**Ctdnep1 (CTD nuclear envelope phosphatase 1), Mus musculus [Q3TP92]**

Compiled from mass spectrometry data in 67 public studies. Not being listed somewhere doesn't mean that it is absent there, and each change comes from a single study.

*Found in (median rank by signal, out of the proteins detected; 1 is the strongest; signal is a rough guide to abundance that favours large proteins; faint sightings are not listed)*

E0771 cells [#530 of 6000 (1 study)]
MIN6 cells [#1600 of 8300 (1 study)]
brain endothelial cells [#2000 of 7200 (1 study)]
tibialis anterior muscle [#1800 of 3000 (1 study)]
soleus muscle [#2600 of 5000 (2 studies, 2500 to 2700)]
gastrocnemius muscle [#2600 of 4100 (3 studies, 2200 to 2900)]
spinal cord macrophages [#3800 of 8400 (1 study)]
skeletal muscle [#2900 of 4600 (3 studies, 1800 to 3200)]
C2C12 cells [#3600 of 7200 (1 study)]
small intestine epithelium [#3200 of 4900 (1 study)]
embryonic fibroblasts [#4000 of 7300 (8 studies, middle half 2900 to 4900)]
cardiac outflow tract [#3800 of 6200 (1 study)]
intestinal epithelial cells [#4100 of 7300 (1 study)]
colon epithelium (Mus musculus with Citrobacter rodentium) [#3900 of 6300 (1 study)]
tenocytes [#3800 of 6200 (1 study)]
Neuro-2a cells [#4200 of 7200 (2 studies, 3700 to 4700)]
embryonic stem cells [#4200 of 7300 (2 studies, 2700 to 5700)]
jejunum [#4300 of 7600 (2 studies, 3100 to 5500)]
CD8 T cells [#4300 of 7300 (4 studies, 4200 to 4700)]
stomach [#4300 of 7100 (1 study)]
peritoneal macrophages [#4200 of 6800 (1 study)]
microglia [#4400 of 7200 (2 studies, 4200 to 4600)]
large intestine [#4400 of 7300 (1 study)]
spleen [#4700 of 8300 (3 studies, 3500 to 5700)]
bone marrow-derived macrophages [#4200 of 6400 (2 studies, 4000 to 4400)]
glomeruli [#5200 of 9700 (1 study)]
thoracic aorta [#4700 of 7900 (1 study)]
fibroblasts [#4800 of 7900 (1 study)]
IMG microglial cells [#4900 of 8100 (1 study)]
spinal cord stem cell cultures [#4800 of 7700 (1 study)]
ovary [#4900 of 7900 (1 study)]
kidney [#4700 of 7000 (2 studies, 4300 to 5200)]
liver [#5400 of 8700 (4 studies, 4600 to 7200)]
CD4+ T cells [#5100 of 7400 (2 studies, 4800 to 5300)]
kidney glomerulus [#5500 of 8800 (1 study)]
lung [#5300 of 8000 (4 studies, 3400 to 6200)]
T cells [#5200 of 7400 (1 study)]
primary neurons [#6200 of 9200 (1 study)]
colon [#6300 of 9400 (2 studies, 5800 to 6800)]
brain [#7300 of 11000 (1 study)]

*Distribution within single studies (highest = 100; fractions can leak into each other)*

fractions of 4T1 cells: 2800 g pellet 100, blebbisomes 93, motile vesicles 73, large extracellular vesicles 50, down to small extracellular vesicles 20

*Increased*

anti-CD40 + IL-4 (40 h) vs naive [B cells purified from lymph nodes of adult C57BL/6 mice]: 1.8× (n=3)
anti-IgM (40 h) vs naive [B cells purified from lymph nodes of adult C57BL/6 mice]: 1.6× (n=3)
anti-IgM + IL-4 (40 h) vs naive [B cells purified from lymph nodes of adult C57BL/6 mice]: 1.6× (n=3)
CD3/CD28 activation for 24 h vs non-stimulated, empty vector [primary CD4+ T cells from mice transduced with an empty vector]: 1.6× (n=4)
CD3/CD28 activation for 48 h vs non-stimulated, empty vector [primary CD4+ T cells from mice transduced with an empty vector]: 1.8× (n=4)
48 h vs 0 h [mouse embryonic stem cell-derived gastruloids]: 1.5× (n=3)
72 h vs 0 h [mouse embryonic stem cell-derived gastruloids]: 1.5× (n=3)
120 h vs 0 h [mouse embryonic stem cell-derived gastruloids]: 1.6× (n=3)
CDAHFD vs regular chow [liver of mice]: 1.6× (n=6)
cerulein-induced acute pancreatitis vs sham [pancreas of mice]: 1.8× (n=6)
zygotene vs leptotene spermatocytes [sorted male germ cells from mouse testis]: 2.1× (n=3)
4 weeks vs 1 week of age [spleen of C57BL/6J mice]: 1.7× (n=10)

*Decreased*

TLR9 ligand added vs none, in wild-type B cells stimulated with anti-IgM and anti-CD40 [splenic CD23+ B cells from mice, purified and stimulated in vitro]: 1.5× (n=4)
TLR9 ligand added vs none, in Rock1 knockout B cells stimulated with anti-IgM and anti-CD40 [splenic CD23+ B cells from mice, purified and stimulated in vitro]: 1.8× (n=4)
day 3 vs day 0 of reprogramming, wild-type [mouse embryonic fibroblasts and early iPSC colonies during reprogramming with Yamanaka factors]: 1.9× (n=3)
day 3 vs day 0 of reprogramming, CYLD-deficient [mouse embryonic fibroblasts and early iPSC colonies during reprogramming with Yamanaka factors]: 1.7× (n=3)

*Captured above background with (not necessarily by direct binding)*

PSD95 intrabody-TurboID vs control TurboID [biotinylated proteins captured from hippocampal CA1 pyramidal neurons of mice]: 2.6× (n=4)

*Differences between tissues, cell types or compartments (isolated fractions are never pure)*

MoVes vs small EVs [extracellular vesicles from mouse 4T1 breast cancer cells]: 4.1× higher (n=3)
nucleus vs whole cell input [mouse neural stem cells]: 1.6× higher (n=4)